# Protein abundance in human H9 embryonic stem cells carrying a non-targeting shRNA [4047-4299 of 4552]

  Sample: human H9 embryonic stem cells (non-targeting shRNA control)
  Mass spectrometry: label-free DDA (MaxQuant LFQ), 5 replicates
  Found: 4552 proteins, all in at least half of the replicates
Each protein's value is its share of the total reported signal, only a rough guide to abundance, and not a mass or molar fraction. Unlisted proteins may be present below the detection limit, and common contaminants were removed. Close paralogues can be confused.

ZSCAN10 (Zinc finger and SCAN domain-containing protein 10): 6.8 ppm, found in 3 of 5; TRAPPC4 (Trafficking protein particle complex subunit 4): 6.8 ppm; YTHDF1 (YTH domain-containing family protein 1): 6.8 ppm; HMOX1 (Heme oxygenase 1): 6.8 ppm; SMG6 (Telomerase-binding protein EST1A): 6.8 ppm; ZFYVE19 (Abscission/NoCut checkpoint regulator): 6.8 ppm; MTMR12 (Myotubularin-related protein 12): 6.7 ppm, found in 3 of 5; DGCR8 (Microprocessor complex subunit DGCR8): 6.7 ppm; XPNPEP3 (Xaa-Pro aminopeptidase 3): 6.7 ppm, found in 4 of 5; JADE1 (Protein Jade-1): 6.7 ppm; OTULIN (Ubiquitin thioesterase otulin): 6.7 ppm; WNK3 (Serine/threonine-protein kinase WNK3): 6.7 ppm; SPARC (SPARC): 6.7 ppm; KLHL4 (Kelch-like protein 4): 6.7 ppm, found in 4 of 5; SHANK2 (SH3 and multiple ankyrin repeat domains protein 2): 6.6 ppm; PRUNE1 (Exopolyphosphatase PRUNE1): 6.6 ppm, found in 3 of 5; KIF1B (Kinesin-like protein KIF1B): 6.6 ppm, found in 4 of 5; ANO6 (Anoctamin-6): 6.6 ppm; PPDPF (Pancreatic progenitor cell differentiation and proliferation factor): 6.6 ppm; PI4K2A (Phosphatidylinositol 4-kinase type 2-alpha): 6.6 ppm; ERI1 (3'-5' exoribonuclease 1): 6.6 ppm, found in 4 of 5.
MCL1 (Induced myeloid leukemia cell differentiation protein Mcl-1): 6.6 ppm, found in 4 of 5; CHTF8 (Chromosome transmission fidelity protein 8 homolog): 6.6 ppm, found in 4 of 5; RWDD1 (RWD domain-containing protein 1): 6.6 ppm; KANK1 (KN motif and ankyrin repeat domain-containing protein 1): 6.6 ppm; PWWP2A (PWWP domain-containing protein 2A): 6.6 ppm; ATP11C (Phospholipid-transporting ATPase IG): 6.6 ppm; PRKACA (cAMP-dependent protein kinase catalytic subunit alpha): 6.6 ppm, found in 4 of 5; GALE (UDP-glucose 4-epimerase): 6.6 ppm; FOXRED1 (FAD-dependent oxidoreductase domain-containing protein 1): 6.6 ppm, found in 4 of 5; ANKMY2 (Ankyrin repeat and MYND domain-containing protein 2): 6.6 ppm, found in 4 of 5; CTSL (Procathepsin L): 6.5 ppm, found in 4 of 5; SPINDOC (Spindlin interactor and repressor of chromatin-binding protein): 6.5 ppm, found in 4 of 5; HNRNPH1: 6.5 ppm, found in 4 of 5; SYN1 (Synapsin-1): 6.5 ppm; MZT1 (Mitotic-spindle organizing protein 1): 6.5 ppm; NAA20 (N-alpha-acetyltransferase 20): 6.5 ppm, found in 4 of 5; SLC44A1 (Choline transporter-like protein 1): 6.5 ppm; TP53I11 (Tumor protein p53-inducible protein 11): 6.5 ppm, found in 3 of 5; MAP1LC3B/MAP1LC3B2 (Microtubule-associated protein 1 light chain 3 beta): 6.5 ppm; POLR3D (DNA-directed RNA polymerase III subunit RPC4): 6.5 ppm; LOC392647 (Eukaryotic translation initiation factor 4H): 6.5 ppm, found in 4 of 5.
CHN1 (N-chimaerin): 6.4 ppm; UBE3D (E3 ubiquitin-protein ligase E3D): 6.4 ppm; TASOR (Protein TASOR): 6.4 ppm, found in 4 of 5; PKP4 (Plakophilin-4): 6.4 ppm; CSNK1E (Casein kinase I isoform epsilon): 6.4 ppm, found in 4 of 5; VPS41 (Vacuolar protein sorting-associated protein 41 homolog): 6.4 ppm; MCCC1 (Methylcrotonoyl-CoA carboxylase subunit alpha, mitochondrial): 6.4 ppm; ZNF579 (Zinc finger protein 579): 6.4 ppm; CDC25C (M-phase inducer phosphatase 3): 6.4 ppm, found in 4 of 5; TIMM10B (Mitochondrial import inner membrane translocase subunit Tim10 B): 6.4 ppm, found in 4 of 5; DENND10/DENND10P1 (DENN domain-containing protein 10): 6.4 ppm, found in 3 of 5; PTCD1 (Pentatricopeptide repeat-containing protein 1, mitochondrial): 6.3 ppm; ARAF (Serine/threonine-protein kinase A-Raf): 6.3 ppm; MRI1 (Methylthioribose-1-phosphate isomerase): 6.3 ppm, found in 3 of 5; FAM83G (Protein FAM83G): 6.3 ppm, found in 4 of 5; DMAP1 (DNA methyltransferase 1-associated protein 1): 6.3 ppm; FOCAD (Focadhesin): 6.3 ppm, found in 3 of 5; NCK2 (Cytoplasmic protein NCK2): 6.3 ppm; RRAGA/RRAGB (Ras-related GTP-binding protein A): 6.3 ppm; ARMC8 (Armadillo repeat-containing protein 8): 6.3 ppm; ARFGEF2 (Brefeldin A-inhibited guanine nucleotide-exchange protein 2): 6.3 ppm.
TAP1 (Antigen peptide transporter 1): 6.3 ppm, found in 3 of 5; MRPL51 (Large ribosomal subunit protein mL51): 6.3 ppm; ZNF593 (Zinc finger protein 593): 6.3 ppm, found in 3 of 5; ANAPC10 (Anaphase-promoting complex subunit 10): 6.3 ppm, found in 4 of 5; TGFB1I1 (Transforming growth factor beta-1-induced transcript 1 protein): 6.3 ppm; SURF2 (Surfeit locus protein 2): 6.3 ppm, found in 4 of 5; CHCHD5 (Coiled-coil-helix-coiled-coil-helix domain-containing protein 5): 6.3 ppm, found in 3 of 5; UNC13B/UNC13A (Protein unc-13 homolog B): 6.2 ppm, found in 3 of 5; NAB2 (NGFI-A-binding protein 2): 6.2 ppm; ETV6 (Transcription factor ETV6): 6.2 ppm; CTNNAL1 (Alpha-catulin): 6.2 ppm, found in 4 of 5; FMNL2 (Formin-like protein 2): 6.2 ppm, found in 4 of 5; TDRD3 (Tudor domain-containing protein 3): 6.2 ppm, found in 3 of 5; PTTG1IP (Pituitary tumor-transforming gene 1 protein-interacting protein): 6.2 ppm, found in 4 of 5; SAMD1 (Sterile alpha motif domain-containing protein 1): 6.2 ppm; MNAT1 (CDK-activating kinase assembly factor MAT1): 6.2 ppm, found in 4 of 5; PLEKHO2 (Pleckstrin homology domain-containing family O member 2): 6.2 ppm; FCF1 (rRNA-processing protein FCF1 homolog): 6.1 ppm; CIAO2A (Cytosolic iron-sulfur assembly component 2A): 6.1 ppm; CNPY4 (Protein canopy homolog 4): 6.1 ppm, found in 4 of 5; PALS1 (Protein PALS1): 6.1 ppm.
WDR59 (GATOR2 complex protein WDR59): 6.1 ppm, found in 4 of 5; DPH2 (2-(3-amino-3-carboxypropyl)histidine synthase subunit 2): 6.1 ppm; UBAC1 (Ubiquitin-associated domain-containing protein 1): 6.1 ppm; NRF1 (Nuclear respiratory factor 1): 6.1 ppm; MAP3K4 (Mitogen-activated protein kinase kinase kinase 4): 6.1 ppm; RALGAPB (Ral GTPase-activating protein subunit beta): 6.1 ppm; KIF23 (Kinesin-like protein KIF23): 6.1 ppm, found in 4 of 5; PDE6D (Retinal rod rhodopsin-sensitive cGMP 3',5'-cyclic phosphodiesterase subunit delta): 6.1 ppm; PNPLA6 (Patatin-like phospholipase domain-containing protein 6): 6 ppm, found in 4 of 5; GLE1 (mRNA export factor GLE1): 6 ppm; PPOX (Protoporphyrinogen oxidase): 6 ppm, found in 4 of 5; MRPS33 (Small ribosomal subunit protein mS33): 6 ppm; SEC11A (Signal peptidase complex catalytic subunit SEC11A): 6 ppm; TRAPPC6A (Trafficking protein particle complex subunit 6A): 6 ppm; COQ8A (Atypical kinase COQ8A, mitochondrial): 6 ppm, found in 4 of 5; VPS72 (Vacuolar protein sorting-associated protein 72 homolog): 6 ppm, found in 3 of 5; TRIM32 (E3 ubiquitin-protein ligase TRIM32): 5.9 ppm, found in 4 of 5; FUNDC2 (FUN14 domain-containing protein 2): 5.9 ppm, found in 4 of 5; DTL (Denticleless protein homolog): 5.9 ppm, found in 4 of 5; CYTH2 (Cytohesin-2): 5.9 ppm; RING1 (E3 ubiquitin-protein ligase RING1): 5.9 ppm, found in 4 of 5.
RALGAPA1 (Ral GTPase-activating protein subunit alpha-1): 5.9 ppm, found in 3 of 5; KDM3A (Lysine-specific demethylase 3A): 5.9 ppm; POFUT1 (GDP-fucose protein O-fucosyltransferase 1): 5.9 ppm, found in 3 of 5; ROBO1 (Roundabout homolog 1): 5.9 ppm; USF1 (Upstream stimulatory factor 1): 5.9 ppm; UTP23 (rRNA-processing protein UTP23 homolog): 5.9 ppm; ZNF22 (Zinc finger protein 22): 5.9 ppm, found in 3 of 5; RBBP5 (Retinoblastoma-binding protein 5): 5.9 ppm; FAM120B (Constitutive coactivator of peroxisome proliferator-activated receptor gamma): 5.9 ppm, found in 4 of 5; ACBD5 (Acyl-CoA-binding domain-containing protein 5): 5.8 ppm, found in 4 of 5; CUX1 (Protein CASP): 5.8 ppm, found in 4 of 5; UBAP1 (Ubiquitin-associated protein 1): 5.8 ppm; MRPS11 (Small ribosomal subunit protein uS11m): 5.8 ppm, found in 3 of 5; SLU7 (Pre-mRNA-splicing factor SLU7): 5.8 ppm, found in 4 of 5; LHPP (Phospholysine phosphohistidine inorganic pyrophosphate phosphatase): 5.8 ppm, found in 3 of 5; WDR7 (WD repeat-containing protein 7): 5.8 ppm; REPIN1 (DNA-binding protein REPIN1): 5.8 ppm; KTI12 (Protein KTI12 homolog): 5.8 ppm; DYNC2H1 (Cytoplasmic dynein 2 heavy chain 1): 5.8 ppm, found in 3 of 5; PYGO2 (Pygopus homolog 2): 5.8 ppm; RANBP10 (Ran-binding protein 10): 5.8 ppm, found in 4 of 5.
SAV1 (Protein salvador homolog 1): 5.8 ppm; MRPL34 (Large ribosomal subunit protein bL34m): 5.8 ppm; GPALPP1 (GPALPP motifs-containing protein 1): 5.7 ppm; USP36 (Ubiquitin carboxyl-terminal hydrolase 36): 5.7 ppm, found in 4 of 5; BCAR1 (Breast cancer anti-estrogen resistance protein 1): 5.7 ppm; INPP5B (Type II inositol 1,4,5-trisphosphate 5-phosphatase): 5.7 ppm, found in 4 of 5; MRPS18C (Small ribosomal subunit protein bS18m): 5.7 ppm, found in 4 of 5; HDAC6 (Protein deacetylase HDAC6): 5.7 ppm, found in 3 of 5; ASAP3 (Arf-GAP with SH3 domain, ANK repeat and PH domain-containing protein 3): 5.7 ppm, found in 4 of 5; VWA1 (von Willebrand factor A domain-containing protein 1): 5.7 ppm, found in 4 of 5; LRRN1 (Leucine-rich repeat neuronal protein 1): 5.6 ppm; HTRA2 (Serine protease HTRA2, mitochondrial): 5.6 ppm; YRDC (Threonylcarbamoyl-AMP synthase): 5.6 ppm, found in 4 of 5; PEX1 (Peroxisomal ATPase PEX1): 5.6 ppm, found in 4 of 5; MINK1 (Misshapen-like kinase 1): 5.6 ppm; ARL14EP (ARL14 effector protein): 5.6 ppm, found in 3 of 5; AUH (Methylglutaconyl-CoA hydratase, mitochondrial): 5.6 ppm, found in 3 of 5; MZT2B/MZT2A (Mitotic-spindle organizing protein 2B): 5.6 ppm; RAB6B (Ras-related protein Rab-6B): 5.6 ppm, found in 3 of 5; HIF1AN (Hypoxia-inducible factor 1-alpha inhibitor): 5.6 ppm, found in 3 of 5; UBAC2 (Ubiquitin-associated domain-containing protein 2): 5.6 ppm, found in 3 of 5.
CD81 (CD81 antigen): 5.6 ppm, found in 3 of 5; ZNF423 (Zinc finger protein 423): 5.6 ppm, found in 3 of 5; KMT2D (Histone-lysine N-methyltransferase 2D): 5.6 ppm; BPNT2 (Golgi-resident adenosine 3',5'-bisphosphate 3'-phosphatase): 5.5 ppm, found in 4 of 5; MRPL33 (Large ribosomal subunit protein bL33m): 5.5 ppm; APAF1 (Apoptotic protease-activating factor 1): 5.5 ppm; MED27 (Mediator of RNA polymerase II transcription subunit 27): 5.5 ppm, found in 4 of 5; WDCP (WD repeat and coiled-coil-containing protein): 5.5 ppm, found in 4 of 5; HELZ (Probable helicase with zinc finger domain): 5.5 ppm; TRMT11 (tRNA (guanine(10)-N(2))-methyltransferase TRMT11): 5.5 ppm; CNN2: 5.5 ppm; RBBP9 (Serine hydrolase RBBP9): 5.5 ppm, found in 3 of 5; HYCC1 (Hyccin): 5.5 ppm; ZNF738 (Zinc finger protein 738): 5.5 ppm, found in 4 of 5; B4DPY0 (Glutathione peroxidase): 5.5 ppm; DIS3L (DIS3-like exonuclease 1): 5.4 ppm, found in 4 of 5; VPS13C (Intermembrane lipid transfer protein VPS13C): 5.4 ppm, found in 4 of 5; PJA2 (E3 ubiquitin-protein ligase Praja-2): 5.4 ppm; ALG1 (Chitobiosyldiphosphodolichol beta-mannosyltransferase): 5.4 ppm; NIBAN1 (Protein Niban 1): 5.4 ppm, found in 3 of 5; MACF1 (Microtubule actin crosslinking factor 1): 5.4 ppm, found in 4 of 5.
PTP4A2 (Protein tyrosine phosphatase type IVA 2): 5.4 ppm, found in 3 of 5; Q9H6X9 (cDNA: FLJ21717 fis, clone COL10322): 5.4 ppm, found in 4 of 5; CFAP20 (Cilia- and flagella-associated protein 20): 5.4 ppm, found in 4 of 5; STK39 (STE20/SPS1-related proline-alanine-rich protein kinase): 5.4 ppm, found in 4 of 5; DENND4C (DENN domain-containing protein 4C): 5.4 ppm, found in 4 of 5; LACTB (Serine beta-lactamase-like protein LACTB, mitochondrial): 5.4 ppm; HIRA (Protein HIRA): 5.4 ppm, found in 3 of 5; STARD7 (StAR-related lipid transfer protein 7, mitochondrial): 5.4 ppm, found in 4 of 5; COL1A2 (Collagen alpha-2(I) chain): 5.4 ppm, found in 4 of 5; SLC30A9 (Proton-coupled zinc antiporter SLC30A9, mitochondrial): 5.4 ppm, found in 4 of 5; EYA3 (Protein phosphatase EYA3): 5.3 ppm, found in 3 of 5; RB1 (Retinoblastoma-associated protein): 5.3 ppm, found in 4 of 5; PTOV1 (Prostate tumor-overexpressed gene 1 protein): 5.3 ppm; ZDHHC13 (Palmitoyltransferase ZDHHC13): 5.3 ppm, found in 4 of 5; THNSL1 (Threonine synthase-like 1): 5.3 ppm; GATM (Glycine amidinotransferase, mitochondrial): 5.3 ppm, found in 4 of 5; UCKL1 (Uridine-cytidine kinase-like 1): 5.3 ppm, found in 4 of 5; TOMM6 (Mitochondrial import receptor subunit TOM6 homolog): 5.3 ppm, found in 3 of 5; HOMER3 (Homer protein homolog 3): 5.3 ppm, found in 3 of 5; RMI1 (RecQ-mediated genome instability protein 1): 5.3 ppm; ZFYVE21 (Zinc finger FYVE domain-containing protein 21): 5.3 ppm.
PRXL2A (Peroxiredoxin-like 2A): 5.3 ppm; POLE2 (DNA polymerase epsilon subunit 2): 5.2 ppm, found in 4 of 5; HAUS5 (HAUS augmin-like complex subunit 5): 5.2 ppm, found in 4 of 5; LIMK1 (LIM domain kinase 1): 5.2 ppm; RABGAP1L (Rab GTPase-activating protein 1-like, isoform 10): 5.2 ppm, found in 3 of 5; TAF9B (Transcription initiation factor TFIID subunit 9B): 5.2 ppm, found in 3 of 5; DAGLB (Diacylglycerol lipase-beta): 5.2 ppm, found in 4 of 5; EHBP1 (EH domain-binding protein 1): 5.2 ppm; TMEM11 (Transmembrane protein 11, mitochondrial): 5.2 ppm; SLC12A9 (Solute carrier family 12 member 9): 5.2 ppm; GON7 (EKC/KEOPS complex subunit GON7): 5.2 ppm, found in 3 of 5; NDUFB7 (NADH dehydrogenase [ubiquinone] 1 beta subcomplex subunit 7): 5.2 ppm, found in 4 of 5; ZMIZ1 (Zinc finger MIZ domain-containing protein 1): 5.2 ppm, found in 3 of 5; KDM4A (Lysine-specific demethylase 4A): 5.1 ppm; NUP42 (Nucleoporin NUP42): 5.1 ppm, found in 4 of 5; CLIP1 (CAP-Gly domain-containing linker protein 1): 5.1 ppm, found in 3 of 5; UBE2E1 (Ubiquitin-conjugating enzyme E2 E1): 5.1 ppm, found in 3 of 5; SPATS2 (Spermatogenesis-associated serine-rich protein 2): 5.1 ppm, found in 4 of 5; SAMM50 (Sorting and assembly machinery component 50 homolog): 5.1 ppm, found in 3 of 5; ANAPC16 (Anaphase-promoting complex subunit 16): 5.1 ppm, found in 3 of 5; PLTP (Phospholipid transfer protein): 5.1 ppm, found in 3 of 5.
B2RDT9 (Zinc finger protein 830): 5.1 ppm; BICD1 (Protein bicaudal D homolog 1): 5.1 ppm, found in 4 of 5; SSBP3/SSBP2 (Single-stranded DNA-binding protein 3): 5 ppm, found in 3 of 5; ABLIM1 (Actin-binding LIM protein 1): 5 ppm; CNOT4 (CCR4-NOT transcription complex subunit 4): 5 ppm, found in 3 of 5; PRPF39 (Pre-mRNA-processing factor 39): 5 ppm, found in 3 of 5; USF2 (Upstream stimulatory factor 2): 5 ppm, found in 4 of 5; PIKFYVE (1-phosphatidylinositol 3-phosphate 5-kinase): 5 ppm; ZNF280C (Zinc finger protein 280C): 5 ppm; H2AC7 (Histone H2A type 1-D): 5 ppm, found in 4 of 5; BSDC1 (BSD domain-containing protein 1): 4.9 ppm, found in 3 of 5; RBMX2 (RNA-binding motif protein, X-linked 2): 4.9 ppm, found in 4 of 5; TMED4 (Transmembrane emp24 domain-containing protein 4): 4.9 ppm, found in 4 of 5; DDB2 (DNA damage-binding protein 2): 4.9 ppm, found in 4 of 5; NAA16 (N-alpha-acetyltransferase 16, NatA auxiliary subunit): 4.9 ppm; TYSND1 (Peroxisomal leader peptide-processing protease): 4.9 ppm; PPP1R12C (Protein phosphatase 1 regulatory subunit 12C): 4.9 ppm, found in 3 of 5; LDLR (Low-density lipoprotein receptor): 4.9 ppm, found in 4 of 5; SMG5 (Nonsense-mediated mRNA decay factor SMG5): 4.9 ppm; DSCC1 (Sister chromatid cohesion protein DCC1): 4.9 ppm, found in 4 of 5; SCFD2 (Sec1 family domain-containing protein 2): 4.9 ppm.
ARMCX4 (Armadillo repeat-containing X-linked protein 4): 4.8 ppm, found in 4 of 5; TFB2M (Dimethyladenosine transferase 2, mitochondrial): 4.8 ppm; PPT2 (Lysosomal thioesterase PPT2): 4.8 ppm, found in 4 of 5; ZMYM1 (Zinc finger MYM-type protein 1): 4.8 ppm, found in 4 of 5; SNX30 (Sorting nexin-30): 4.8 ppm, found in 4 of 5; APIP (Methylthioribulose-1-phosphate dehydratase): 4.8 ppm, found in 3 of 5; PARP2 (Poly [ADP-ribose] polymerase 2): 4.8 ppm, found in 4 of 5; CDC7 (Cell division cycle 7-related protein kinase): 4.8 ppm; FHIP2A (FHF complex subunit HOOK interacting protein 2A): 4.8 ppm; STK3 (Serine/threonine-protein kinase 3): 4.8 ppm, found in 3 of 5; TWSG1 (Twisted gastrulation protein homolog 1): 4.8 ppm, found in 4 of 5; CCDC137 (Coiled-coil domain-containing protein 137): 4.8 ppm, found in 3 of 5; SNTB2 (Beta-2-syntrophin): 4.8 ppm; BCL9L (B-cell CLL/lymphoma 9-like protein): 4.8 ppm, found in 3 of 5; RHPN2 (Rhophilin-2): 4.7 ppm, found in 3 of 5; DCAF11 (DDB1- and CUL4-associated factor 11): 4.7 ppm, found in 3 of 5; NDUFA12 (NADH dehydrogenase [ubiquinone] 1 alpha subcomplex subunit 12): 4.7 ppm; MSH3 (DNA mismatch repair protein Msh3): 4.7 ppm, found in 3 of 5; SMPD4 (Sphingomyelin phosphodiesterase 4): 4.7 ppm, found in 3 of 5; SEMA4B (Semaphorin-4B): 4.7 ppm, found in 4 of 5; POMP (Proteasome maturation protein): 4.7 ppm, found in 4 of 5.
PDPK1/PDPK2P (3-phosphoinositide-dependent protein kinase 1): 4.7 ppm.